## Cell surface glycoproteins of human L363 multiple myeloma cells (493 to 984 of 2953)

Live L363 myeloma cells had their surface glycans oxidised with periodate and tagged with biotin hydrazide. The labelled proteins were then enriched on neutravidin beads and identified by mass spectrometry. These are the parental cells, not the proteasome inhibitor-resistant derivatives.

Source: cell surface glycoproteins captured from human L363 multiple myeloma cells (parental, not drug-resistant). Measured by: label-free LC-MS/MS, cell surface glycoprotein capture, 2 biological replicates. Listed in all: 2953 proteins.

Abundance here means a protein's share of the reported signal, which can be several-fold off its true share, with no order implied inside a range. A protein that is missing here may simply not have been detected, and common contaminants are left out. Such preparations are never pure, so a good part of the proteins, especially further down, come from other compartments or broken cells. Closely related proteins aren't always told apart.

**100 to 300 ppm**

| symbol | protein |
| --- | --- |
| ABCD3 | ATP-binding cassette sub-family D member 3 |
| ABCE1 | ATP-binding cassette sub-family E member 1 |
| ACAA2 | 3-ketoacyl-CoA thiolase, mitochondrial |
| ACP2 | Lysosomal acid phosphatase |
| ACTN4 | Alpha-actinin-4 |
| ACTR1A | Alpha-centractin |
| ADAM10 | Disintegrin and metalloproteinase domain-containing protein 10 |
| ADAM17 | Disintegrin and metalloproteinase domain-containing protein 17 |
| ADCY3 | Adenylate cyclase type 3 |
| ADGRE5 | Adhesion G protein-coupled receptor E5 |
| AGK | Acylglycerol kinase, mitochondrial |
| AIFM1 | Apoptosis-inducing factor 1, mitochondrial |
| AKR1B1 | Aldo-keto reductase family 1 member B1 |
| ALDH9A1 | 4-trimethylaminobutyraldehyde dehydrogenase |
| ALG1 | Chitobiosyldiphosphodolichol beta-mannosyltransferase |
| ALG5 | Dolichyl-phosphate beta-glucosyltransferase |
| AP2M1 | AP-2 complex subunit mu |
| AP3D1 | AP-3 complex subunit delta-1 |
| AP3M1 | AP-3 complex subunit mu-1 |
| APMAP | Adipocyte plasma membrane-associated protein |
| ARCN1 | Coatomer subunit delta |
| ARF5 | ADP-ribosylation factor 5 |
| ARGLU1 | Arginine and glutamate-rich protein 1 |
| ARHGEF1 | Rho guanine nucleotide exchange factor 1 |
| ARL1 | ADP-ribosylation factor-like protein 1 |
| ASNS | Asparagine synthetase [glutamine-hydrolyzing] |
| ATAD3B | ATPase family AAA domain-containing protein 3B |
| ATIC | Bifunctional purine biosynthesis protein ATIC |
| ATL3 | Atlastin-3 |
| ATP11B | Phospholipid-transporting ATPase IF |
| ATP1B1 | Sodium/potassium-transporting ATPase subunit beta-1 |
| ATP2B4 | Plasma membrane calcium-transporting ATPase 4 |
| ATP5PO | ATP synthase peripheral stalk subunit OSCP, mitochondrial |
| ATP6AP1 | V-type proton ATPase subunit S1 |
| ATP6V0A1 | V-type proton ATPase 116 kDa subunit a 1 |
| AUP1 | Lipid droplet-regulating VLDL assembly factor AUP1 |
| BAZ1B | Tyrosine-protein kinase BAZ1B |
| BTN2A1 | Butyrophilin subfamily 2 member A1 |
| CACYBP | Calcyclin-binding protein |
| CAPZA1 | F-actin-capping protein subunit alpha-1 |
| CAPZB | F-actin-capping protein subunit beta |
| CCDC47 | PAT complex subunit CCDC47 |
| CCT7 | T-complex protein 1 subunit eta |
| CD46 | Membrane cofactor protein |
| CD63 | CD63 antigen |
| CERS2 | Ceramide synthase 2 |
| CHCHD3 | MICOS complex subunit MIC19 |
| CHD2 | Chromodomain-helicase-DNA-binding protein 2 |
| CKAP5 | Cytoskeleton-associated protein 5 |
| CLDND1 | Claudin domain-containing protein 1 |
| CLN6 | Ceroid-lipofuscinosis neuronal protein 6 |
| CLPTM1 | Putative lipid scramblase CLPTM1 |
| CNNM4 | Metal transporter CNNM4 |
| CNOT1 | CCR4-NOT transcription complex subunit 1 |
| CNTNAP1 | Contactin-associated protein 1 |
| COLGALT1 | Procollagen galactosyltransferase 1 |
| COX6C | Cytochrome c oxidase subunit 6C |
| CPD | Carboxypeptidase D |
| CPNE3 | Copine-3 |
| CPT1A | Carnitine O-palmitoyltransferase 1, liver isoform |
| CS | Citrate synthase, mitochondrial |
| CSE1L | Exportin-2 |
| CTPS1 | CTP synthase 1 |
| CXADR | Coxsackievirus and adenovirus receptor |
| CYB5R3 | NADH-cytochrome b5 reductase 3 |
| CYBA | Cytochrome b-245 light chain |
| DCTN1 | Dynactin subunit 1 |
| DDX1 | ATP-dependent RNA helicase DDX1 |
| DDX10 | Probable ATP-dependent RNA helicase DDX10 |
| DDX24 | ATP-dependent RNA helicase DDX24 |
| DDX54 | ATP-dependent RNA helicase DDX54 |
| DECR1 | 2,4-dienoyl-CoA reductase [(3E)-enoyl-CoA-producing], mitochondrial |
| DERL1 | Derlin-1 |
| DHCR7 | 7-dehydrocholesterol reductase |
| DIMT1 | Dimethyladenosine transferase |
| DLD | Dihydrolipoyl dehydrogenase, mitochondrial |
| DLST | Dihydrolipoyllysine-residue succinyltransferase component of 2-oxoglutarate dehydrogenase complex, mitochondrial |
| DNAJA1 | DnaJ homolog subfamily A member 1 |
| DNAJC13 | DnaJ homolog subfamily C member 13 |
| DNAJC3 | DnaJ homolog subfamily C member 3 |
| DST | Dystonin |
| ECE1 | Endothelin-converting enzyme 1 |
| ECHS1 | Enoyl-CoA hydratase, mitochondrial |
| ECPAS | Proteasome adapter and scaffold protein ECM29 |
| EEF1B2 | Elongation factor 1-beta |
| EEF1E1 | Eukaryotic translation elongation factor 1 epsilon-1 |
| EIF2S2 | Eukaryotic translation initiation factor 2 subunit 2 |
| EIF3D | Eukaryotic translation initiation factor 3 subunit D |
| EIF3F | Eukaryotic translation initiation factor 3 subunit F |
| EIF3G | Eukaryotic translation initiation factor 3 subunit G |
| EIF3I | Eukaryotic translation initiation factor 3 subunit I |
| EIF3L | Eukaryotic translation initiation factor 3 subunit L |
| EIF4A3 | Eukaryotic initiation factor 4A-III |
| EIF5A/EIF5A2/EIF5AL1 | Eukaryotic translation initiation factor 5A-1 |
| ELOB | Elongin-B |
| ELOC | Elongin-C |
| EMB | Embigin |
| EMD | Emerin |
| EPHA3 | Ephrin type-A receptor 3 |
| ERGIC2 | Endoplasmic reticulum-Golgi intermediate compartment protein 2 |
| ERGIC3 | Endoplasmic reticulum-Golgi intermediate compartment protein 3 |
| ERO1A | ERO1-like protein alpha |
| ESYT1 | Extended synaptotagmin-1 |
| FAF2 | FAS-associated factor 2 |
| FAM120A | Constitutive coactivator of PPAR-gamma-like protein 1 |
| FAM234A | Protein FAM234A |
| FAM3C | Protein FAM3C |
| FERMT3 | Fermitin family homolog 3 |
| FH | Fumarate hydratase, mitochondrial |
| FKBP4 | Peptidyl-prolyl cis-trans isomerase FKBP4 |
| FLII | Protein flightless-1 homolog |
| FLOT1 | Flotillin-1 |
| FLOT2 | Flotillin-2 |
| FLVCR1 | Choline/ethanolamine transporter FLVCR1 |
| FMNL1 | Formin-like protein 1 |
| G6PD | Glucose-6-phosphate 1-dehydrogenase |
| GALK1 | Galactokinase |
| GART | Trifunctional purine biosynthetic protein adenosine-3 |
| GBA1 | Lysosomal acid glucosylceramidase |
| GEMIN5 | Gem-associated protein 5 |
| GLG1 | Golgi apparatus protein 1 |
| GNAI3 | Guanine nucleotide-binding protein G(i) subunit alpha-3 |
| GNAS | Guanine nucleotide-binding protein G(s) subunit alpha isoforms short |
| GNB1 | Guanine nucleotide-binding protein G(I)/G(S)/G(T) subunit beta-1 |
| GNL2 | Nucleolar GTP-binding protein 2 |
| GNL3 | Guanine nucleotide-binding protein-like 3 |
| GOT2 | Aspartate aminotransferase, mitochondrial |
| GTPBP4 | GTP-binding protein 4 |
| GYPC | Glycophorin-C |
| H1-2 | Histone H1.2 |
| H2BC14/H2BC15/H2BC9/… | Histone H2B type 1-M |
| HACD3 | Very-long-chain (3R)-3-hydroxyacyl-CoA dehydratase 3 |
| HAX1 | HCLS1-associated protein X-1 |
| HCFC1 | Host cell factor 1 |
| HEATR1 | HEAT repeat-containing protein 1 |
| HINT1 | Adenosine 5'-monophosphoramidase HINT1 |
| HLA-DPA1 | HLA class II histocompatibility antigen, DP alpha 1 chain |
| HLA-DPB1 | HLA class II histocompatibility antigen, DP beta 1 chain |
| HMGB1 | High mobility group protein B1 |
| HNRNPA0 | Heterogeneous nuclear ribonucleoprotein A0 |
| HNRNPA3 | Heterogeneous nuclear ribonucleoprotein A3 |
| HNRNPUL1 | Heterogeneous nuclear ribonucleoprotein U-like protein 1 |
| HNRNPUL2 | Heterogeneous nuclear ribonucleoprotein U-like protein 2 |
| HP1BP3 | Heterochromatin protein 1-binding protein 3 |
| HS2ST1 | Heparan sulfate 2-O-sulfotransferase 1 |
| HSD17B10 | 3-hydroxyacyl-CoA dehydrogenase type-2 |
| HSD17B4 | Peroxisomal multifunctional enzyme type 2 |
| HSP90AB2P | Putative heat shock protein HSP 90-beta 2 |
| HSPH1 | Heat shock protein 105 kDa |
| HUWE1 | E3 ubiquitin-protein ligase HUWE1 |
| IDH3B | Isocitrate dehydrogenase [NAD] subunit beta, mitochondrial |
| IFNAR1 | Interferon alpha/beta receptor 1 |
| IGF1R | Insulin-like growth factor 1 receptor |
| IGF2BP3 | Insulin-like growth factor 2 mRNA-binding protein 3 |
| IL27RA | Interleukin-27 receptor subunit alpha |
| IL2RG | Cytokine receptor common subunit gamma |
| IL6ST | Interleukin-6 receptor subunit beta |
| ILF2 | Interleukin enhancer-binding factor 2 |
| ILF3 | Interleukin enhancer-binding factor 3 |
| IMPDH2 | Inosine-5'-monophosphate dehydrogenase 2 |
| INPP5D | Phosphatidylinositol 3,4,5-trisphosphate 5-phosphatase 1 |
| INTS7 | Integrator complex subunit 7 |
| IPO7 | Importin-7 |
| IPO9 | Importin-9 |
| IQGAP1 | Ras GTPase-activating-like protein IQGAP1 |
| IRF4 | Interferon regulatory factor 4 |
| KCNA3 | Potassium voltage-gated channel subfamily A member 3 |
| KHSRP | Far upstream element-binding protein 2 |
| KIDINS220 | Kinase D-interacting substrate of 220 kDa |
| LARP1 | La-related protein 1 |
| LDLR | Low-density lipoprotein receptor |
| LEFTY2/LEFTY1 | Left-right determination factor 2 |
| LUC7L2 | Putative RNA-binding protein Luc7-like 2 |
| MACF1 | Microtubule-actin cross-linking factor 1, isoforms 1/2/3/4/5 |
| MAGT1 | Dolichyl-diphosphooligosaccharide--protein glycosyltransferase subunit MAGT1 |
| MCM3 | DNA replication licensing factor MCM3 |
| ME2 | NAD-dependent malic enzyme, mitochondrial |
| MGAT2 | Alpha-1,6-mannosyl-glycoprotein 2-beta-N-acetylglucosaminyltransferase |
| MKI67 | Proliferation marker protein Ki-67 |
| MOXD1 | DBH-like monooxygenase protein 1 |
| MRI1 | Methylthioribose-1-phosphate isomerase |
| MRPL15 | Large ribosomal subunit protein uL15m |
| MRPL37 | Large ribosomal subunit protein mL37 |
| MRPL43 | Large ribosomal subunit protein mL43 |
| MRPS5 | Small ribosomal subunit protein uS5m |
| MSH2 | DNA mismatch repair protein Msh2 |
| MTA2 | Metastasis-associated protein MTA2 |
| MTDH | Protein LYRIC |
| MYBBP1A | Myb-binding protein 1A |
| MYL6 | Myosin light polypeptide 6 |
| MYO5A | Unconventional myosin-Va |
| NARS1 | Asparagine--tRNA ligase, cytoplasmic |
| NBAS | NBAS subunit of NRZ tethering complex |
| NCAM2 | Neural cell adhesion molecule 2 |
| NCSTN | Nicastrin |
| NDUFA12 | NADH dehydrogenase [ubiquinone] 1 alpha subcomplex subunit 12 |
| NDUFA13 | NADH dehydrogenase [ubiquinone] 1 alpha subcomplex subunit 13 |
| NDUFA5 | NADH dehydrogenase [ubiquinone] 1 alpha subcomplex subunit 5 |
| NDUFA6 | NADH dehydrogenase [ubiquinone] 1 alpha subcomplex subunit 6 |
| NDUFB10 | NADH dehydrogenase [ubiquinone] 1 beta subcomplex subunit 10 |
| NDUFS7 | NADH dehydrogenase [ubiquinone] iron-sulfur protein 7, mitochondrial |
| NDUFV1 | NADH dehydrogenase [ubiquinone] flavoprotein 1, mitochondrial |
| NECTIN3 | Nectin-3 |
| NKRF | NF-kappa-B-repressing factor |
| NME1 | Nucleoside diphosphate kinase A |
| NOC2L | Nucleolar complex protein 2 homolog |
| NOC3L | Nucleolar complex protein 3 homolog |
| NOP2 | 28S rRNA (cytosine(4447)-C(5))-methyltransferase |
| NOTCH2 | Neurogenic locus notch homolog protein 2 |
| NRXN1 | Neurexin-1 |
| NSF | Vesicle-fusing ATPase |
| NSUN2 | RNA cytosine C(5)-methyltransferase NSUN2 |
| NUP107 | Nuclear pore complex protein Nup107 |
| NUP133 | Nuclear pore complex protein Nup133 |
| NUP160 | Nuclear pore complex protein Nup160 |
| NUP214 | Nuclear pore complex protein Nup214 |
| OGDH | 2-oxoglutarate dehydrogenase complex component E1 |
| ORAI1 | Calcium release-activated calcium channel protein 1 |
| P4HA1 | Prolyl 4-hydroxylase subunit alpha-1 |
| PABPC4 | Polyadenylate-binding protein 4 |
| PCBP2 | Poly(rC)-binding protein 2 |
| PCNA | Proliferating cell nuclear antigen |
| PDCD11 | Protein RRP5 homolog |
| PDHA1 | Pyruvate dehydrogenase E1 component subunit alpha, somatic form, mitochondrial |
| PDIA5 | Protein disulfide-isomerase A5 |
| PDS5B | Sister chromatid cohesion protein PDS5 homolog B |
| PES1 | Pescadillo homolog |
| PFKL | ATP-dependent 6-phosphofructokinase, liver type |
| PGD | 6-phosphogluconate dehydrogenase, decarboxylating |
| PIGK | GPI-anchor transamidase |
| PKP2 | Plakophilin-2 |
| PLEC | Plectin |
| PLOD3 | Multifunctional procollagen lysine hydroxylase and glycosyltransferase LH3 |
| PLXNC1 | Plexin-C1 |
| PMPCA | Mitochondrial-processing peptidase subunit alpha |
| PODXL | Podocalyxin |
| POLR2A | DNA-directed RNA polymerase II subunit RPB1 |
| POLR2B | DNA-directed RNA polymerase II subunit RPB2 |
| PPA1 | Inorganic pyrophosphatase |
| PRDX2 | Peroxiredoxin-2 |
| PRDX5 | Peroxiredoxin-5, mitochondrial |
| PRMT1 | Protein arginine N-methyltransferase 1 |
| PRNP | Major prion protein |
| PRPF19 | Pre-mRNA-processing factor 19 |
| PRPF6 | Pre-mRNA-processing factor 6 |
| PSMC1 | 26S proteasome regulatory subunit 4 |
| PSMC2 | 26S proteasome regulatory subunit 7 |
| PSMC3 | 26S proteasome regulatory subunit 6A |
| PSMC4 | 26S proteasome regulatory subunit 6B |
| PSMC6 | 26S proteasome regulatory subunit 10B |
| PSMD11 | 26S proteasome non-ATPase regulatory subunit 11 |
| PSMD13 | 26S proteasome non-ATPase regulatory subunit 13 |
| PSMD6 | 26S proteasome non-ATPase regulatory subunit 6 |
| PTBP1 | Polypyrimidine tract-binding protein 1 |
| PTDSS1 | Phosphatidylserine synthase 1 |
| PTPRF | Receptor-type tyrosine-protein phosphatase F |
| PTPRG | Receptor-type tyrosine-protein phosphatase gamma |
| PUF60 | Poly(U)-binding-splicing factor PUF60 |
| PVR | Poliovirus receptor |
| PYCR1 | Pyrroline-5-carboxylate reductase 1, mitochondrial |
| PYCR2 | Pyrroline-5-carboxylate reductase 2 |
| PYGB | Glycogen phosphorylase, brain form |
| RAB10 | Ras-related protein Rab-10 |
| RAB11B/RAB11A | Ras-related protein Rab-11B |
| RAB14 | Ras-related protein Rab-14 |
| RAB18 | Ras-related protein Rab-18 |
| RAB1A | Ras-related protein Rab-1A |
| RAB2A | Ras-related protein Rab-2A |
| RAB5C | Ras-related protein Rab-5C |
| RAB8A | Ras-related protein Rab-8A |
| RAD50 | DNA repair protein RAD50 |
| RALY | RNA-binding protein Raly |
| RANBP1 | Ran-specific GTPase-activating protein |
| RBBP4 | Histone-binding protein RBBP4 |
| RBM25 | RNA-binding protein 25 |
| RBM39 | RNA-binding protein 39 |
| RCN2 | Reticulocalbin-2 |
| RECQL | ATP-dependent DNA helicase Q1 |
| RER1 | Protein RER1 |
| RFC5 | Replication factor C subunit 5 |
| RHEB | GTP-binding protein Rheb |
| RO60 | RNA-binding protein RO60 |
| RPL26L1 | Ribosomal protein uL24-like |
| RPL30 | Large ribosomal subunit protein eL30 |
| RPL31 | Large ribosomal subunit protein eL31 |
| RPL35 | Large ribosomal subunit protein uL29 |
| RPL36 | Large ribosomal subunit protein eL36 |
| RPL7L1 | Ribosomal protein uL30-like |
| RPS10 | Small ribosomal subunit protein eS10 |
| RPS12 | Small ribosomal subunit protein eS12 |
| RPS25 | Small ribosomal subunit protein eS25 |
| RPS5 | Small ribosomal subunit protein uS7 |
| RSL1D1 | Ribosomal L1 domain-containing protein 1 |
| RTCB | RNA-splicing ligase RtcB homolog |
| RUVBL1 | RuvB-like 1 |
| RUVBL2 | RuvB-like 2 |
| SACM1L | Phosphatidylinositol-3-phosphatase SAC1 |
| SAMM50 | Sorting and assembly machinery component 50 homolog |
| SAR1A | Small COPII coat GTPase SAR1A |
| SCAMP3 | Secretory carrier-associated membrane protein 3 |
| SDF4 | 45 kDa calcium-binding protein |
| SEC11A | Signal peptidase complex catalytic subunit SEC11A |
| SEC16A | Protein transport protein Sec16A |
| SEC23IP | SEC23-interacting protein |
| SEC31A | Protein transport protein Sec31A |
| SEH1L | Nucleoporin SEH1 |
| SEL1L | Protein sel-1 homolog 1 |
| SEMA4B | Semaphorin-4B |
| SERPINH1 | Serpin H1 |
| SF3B3 | Splicing factor 3B subunit 3 |
| SKIC3 | Superkiller complex protein 3 |
| SLC16A1 | Monocarboxylate transporter 1 |
| SLC19A1 | Reduced folate transporter |
| SLC20A1 | Sodium-dependent phosphate transporter 1 |
| SLC25A10 | Mitochondrial dicarboxylate carrier |
| SLC25A11 | Mitochondrial 2-oxoglutarate/malate carrier protein |
| SLC25A19 | Mitochondrial thiamine pyrophosphate carrier |
| SLC2A1 | Solute carrier family 2, facilitated glucose transporter member 1 |
| SLC35B2 | Adenosine 3'-phospho 5'-phosphosulfate transporter 1 |
| SLC38A2 | Sodium-coupled neutral amino acid symporter 2 |
| SLC52A2 | Solute carrier family 52, riboflavin transporter, member 2 |
| SLC6A6 | Sodium- and chloride-dependent taurine transporter |
| SLC6A9 | Sodium- and chloride-dependent glycine transporter 1 |
| SMARCA4 | SWI/SNF-related matrix-associated actin-dependent regulator of chromatin subfamily A member 4 |
| SMOC1 | SPARC-related modular calcium-binding protein 1 |
| SNRNP70 | U1 small nuclear ribonucleoprotein 70 kDa |
| SNRPD1 | Small nuclear ribonucleoprotein Sm D1 |
| SNRPD2 | Small nuclear ribonucleoprotein Sm D2 |
| SNRPD3 | Small nuclear ribonucleoprotein Sm D3 |
| SON | Protein SON |
| SPCS2 | Signal peptidase complex subunit 2 |
| SRP14 | Signal recognition particle 14 kDa protein |
| SRP68 | Signal recognition particle subunit SRP68 |
| SRP72 | Signal recognition particle subunit SRP72 |
| SRPRA | Signal recognition particle receptor subunit alpha |
| SRPRB | Signal recognition particle receptor subunit beta |
| SRRM1 | Serine/arginine repetitive matrix protein 1 |
| SRRM2 | Serine/arginine repetitive matrix protein 2 |
| SRSF3 | Serine/arginine-rich splicing factor 3 |
| SSRP1 | FACT complex subunit SSRP1 |
| STIP1 | Stress-induced-phosphoprotein 1 |
| STOM | Stomatin |
| SUCLA2 | Succinate--CoA ligase [ADP-forming] subunit beta, mitochondrial |
| SUMF2 | Inactive C-alpha-formylglycine-generating enzyme 2 |
| SUPT16H | FACT complex subunit SPT16 |
| SURF4 | Surfeit locus protein 4 |
| SYNCRIP | Heterogeneous nuclear ribonucleoprotein Q |
| TAGLN2 | Transgelin-2 |
| TAP1 | Antigen peptide transporter 1 |
| TARS1 | Threonine--tRNA ligase 1, cytoplasmic |
| TBL2 | Transducin beta-like protein 2 |
| TCOF1 | Treacle protein |
| THOC2 | THO complex subunit 2 |
| TIMM44 | Mitochondrial import inner membrane translocase subunit TIM44 |
| TM9SF3 | Transmembrane 9 superfamily member 3 |
| TMC6 | Transmembrane channel-like protein 6 |
| TMC8 | Transmembrane channel-like protein 8 |
| TMED2 | Transmembrane emp24 domain-containing protein 2 |
| TMED4 | Transmembrane emp24 domain-containing protein 4 |
| TMEM132A | Transmembrane protein 132A |
| TMEM165 | Putative divalent cation/proton antiporter TMEM165 |
| TMEM237 | Transmembrane protein 237 |
| TMEM33 | Transmembrane protein 33 |
| TMEM63A | Mechanosensitive cation channel TMEM63A |
| TMEM94 | Transmembrane protein 94 |
| TMPO | Lamina-associated polypeptide 2, isoform alpha |
| TMT1A | Thiol S-methyltransferase TMT1A |
| TMX1 | Thioredoxin-related transmembrane protein 1 |
| TNFRSF10A | Tumor necrosis factor receptor superfamily member 10A |
| TNPO1 | Transportin-1 |
| TNS3 | Tensin-3 |
| TOMM70 | Mitochondrial import receptor subunit TOM70 |
| TOP2B | DNA topoisomerase 2-beta |
| TOP3A | DNA topoisomerase 3-alpha |
| TOR1AIP1 | Torsin-1A-interacting protein 1 |
| TPR | Nucleoprotein TPR |
| TPT1 | Translationally-controlled tumor protein |
| TRIM28 | Transcription intermediary factor 1-beta |
| TRIP13 | Pachytene checkpoint protein 2 homolog |
| TRMT10C | tRNA methyltransferase 10 homolog C |
| TUBB4A | Tubulin beta-4A chain |
| TUBG1/TUBG2 | Tubulin gamma-1 chain |
| U2AF1/U2AF1L4 | Splicing factor U2AF 35 kDa subunit |
| U2SURP | U2 snRNP-associated SURP motif-containing protein |
| UAP1 | UDP-N-acetylhexosamine pyrophosphorylase |
| UGGT1 | UDP-glucose:glycoprotein glucosyltransferase 1 |
| UPF1 | Regulator of nonsense transcripts 1 |
| UQCRFS1/UQCRFS1P1 | Cytochrome b-c1 complex subunit Rieske, mitochondrial |
| USO1 | General vesicular transport factor p115 |
| USP9X | Ubiquitin carboxyl-terminal hydrolase 9X |
| UTP20 | Small subunit processome component 20 homolog |
| VPS35 | Vacuolar protein sorting-associated protein 35 |
| WDR1 | WD repeat-containing protein 1 |
| XPO7 | Exportin-7 |
| XPOT | Exportin-T |
| YARS1 | Tyrosine--tRNA ligase, cytoplasmic |
| YWHAG | 14-3-3 protein gamma |
| YWHAQ | 14-3-3 protein theta |
| YWHAZ | 14-3-3 protein zeta/delta |
| ZDHHC5 | Palmitoyltransferase ZDHHC5 |
| ZMPSTE24 | CAAX prenyl protease 1 homolog |

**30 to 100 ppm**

| symbol | description |
| --- | --- |
| ADNP | Activity-dependent neuroprotector homeobox protein |
| ALDH7A1 | Alpha-aminoadipic semialdehyde dehydrogenase |
| AP2A1 | AP-2 complex subunit alpha-1 |
| AP2B1 | AP-2 complex subunit beta |
| ARHGAP45 | Rho GTPase-activating protein 45 |
| ARPC4 | Actin-related protein 2/3 complex subunit 4 |
| ATP5PD | ATP synthase peripheral stalk subunit d, mitochondrial |
| ATP6V0D1 | V-type proton ATPase subunit d 1 |
| ATP6V1A | V-type proton ATPase catalytic subunit A |
| ATP7A | Copper-transporting ATPase 1 |
| BCAP31 | B-cell receptor-associated protein 31 |
| CBX3 | Chromobox protein homolog 3 |
| CD320 | CD320 antigen |
| CDK5 | Cyclin-dependent kinase 5 |
| CDK6 | Cyclin-dependent kinase 6 |
| CEBPZ | CCAAT/enhancer-binding protein zeta |
| CHERP | Calcium homeostasis endoplasmic reticulum protein |
| CLEC7A | C-type lectin domain family 7 member A |
| COX5B | Cytochrome c oxidase subunit 5B, mitochondrial |
| DDR2 | Discoidin domain-containing receptor 2 |
| DDX56 | Probable ATP-dependent RNA helicase DDX56 |
| DNAAF5 | Dynein axonemal assembly factor 5 |
| EBP | 3-beta-hydroxysteroid-Delta(8),Delta(7)-isomerase |
| EIF2S1 | Eukaryotic translation initiation factor 2 subunit 1 |
| EIF4G1 | Eukaryotic translation initiation factor 4 gamma 1 |
| ESYT2 | Extended synaptotagmin-2 |
| F10 | Coagulation factor X |
| FIBP | Acidic fibroblast growth factor intracellular-binding protein |
| FN1 | Fibronectin |
| HADH | Hydroxyacyl-coenzyme A dehydrogenase, mitochondrial |
| HDAC1 | Histone deacetylase 1 |
| IFI16 | Gamma-interferon-inducible protein 16 |
| IGF2R | Cation-independent mannose-6-phosphate receptor |
| IPO4 | Importin-4 |
| ITGAV | Integrin alpha-V |
| KCNA2/KCNA1 | Potassium voltage-gated channel subfamily A member 2 |
| LIG3 | DNA ligase 3 |
| LMBRD1 | Lysosomal cobalamin transport escort protein LMBD1 |
| LSR | Lipolysis-stimulated lipoprotein receptor |
| MACROH2A1 | Core histone macro-H2A.1 |
| MAT2A | S-adenosylmethionine synthase isoform type-2 |
| MRPL16 | Large ribosomal subunit protein uL16m |
| MRPL38 | Large ribosomal subunit protein mL38 |
| MSTO1 | Protein misato homolog 1 |
| MTHFD1L | Monofunctional C1-tetrahydrofolate synthase, mitochondrial |
| NCAPD2 | Condensin complex subunit 1 |
| NDUFA4 | Cytochrome c oxidase subunit NDUFA4 |
| NDUFAB1 | Acyl carrier protein, mitochondrial |
| NDUFS8 | NADH dehydrogenase [ubiquinone] iron-sulfur protein 8, mitochondrial |
| NOL9 | Polynucleotide 5'-hydroxyl-kinase NOL9 |
| NUP98 | Nuclear pore complex protein Nup98-Nup96 |
| OXCT1 | Succinyl-CoA:3-ketoacid coenzyme A transferase 1, mitochondrial |
| PCYOX1L | Prenylcysteine oxidase 1-like |
| PIGT | GPI-anchor transamidase component PIGT |
| PMPCB | Mitochondrial-processing peptidase subunit beta |
| POR | NADPH--cytochrome P450 reductase |
| PPP1CA | Serine/threonine-protein phosphatase PP1-alpha catalytic subunit |
| PRPF31 | U4/U6 small nuclear ribonucleoprotein Prp31 |
| PSMD1 | 26S proteasome non-ATPase regulatory subunit 1 |
| PSMD12 | 26S proteasome non-ATPase regulatory subunit 12 |
| PSMD14 | 26S proteasome non-ATPase regulatory subunit 14 |
| PSMD5 | 26S proteasome non-ATPase regulatory subunit 5 |
| PTK2B | Protein-tyrosine kinase 2-beta |
| PTPRK | Receptor-type tyrosine-protein phosphatase kappa |
| QSOX2 | Sulfhydryl oxidase 2 |
| RAB35 | Ras-related protein Rab-35 |
| RNF213 | E3 ubiquitin-protein ligase RNF213 |
| RPS17 | Small ribosomal subunit protein eS17 |
| SARS1 | Serine--tRNA ligase, cytoplasmic |
| SDF2 | Stromal cell-derived factor 2 |
| SEC11C | Signal peptidase complex catalytic subunit SEC11C |
| SEC23B | Protein transport protein Sec23B |
| SEC24C | Protein transport protein Sec24C |
| SKIC2 | Superkiller complex protein 2 |
| SLC26A2 | Sulfate transporter |
| SMCHD1 | Structural maintenance of chromosomes flexible hinge domain-containing protein 1 |
| SNRPN/SNRPB | Small nuclear ribonucleoprotein-associated protein N |
| SRSF11 | Serine/arginine-rich splicing factor 11 |
| SUCLG1 | Succinate--CoA ligase [ADP/GDP-forming] subunit alpha, mitochondrial |
| SUPT5H | Transcription elongation factor SPT5 |
| TCIRG1 | V-type proton ATPase 116 kDa subunit a 3 |
| TES | Testin |
| TIMM50 | Mitochondrial import inner membrane translocase subunit TIM50 |
| TPI1 | Triosephosphate isomerase |
| UNC45A | Protein unc-45 homolog A |
| USP34 | Ubiquitin carboxyl-terminal hydrolase 34 |
| VPS13C | Intermembrane lipid transfer protein VPS13C |
| VPS4A | Vacuolar protein sorting-associated protein 4A |
| XPO5 | Exportin-5 |
| XRN2 | 5'-3' exoribonuclease 2 |
| ZNF326 | DBIRD complex subunit ZNF326 |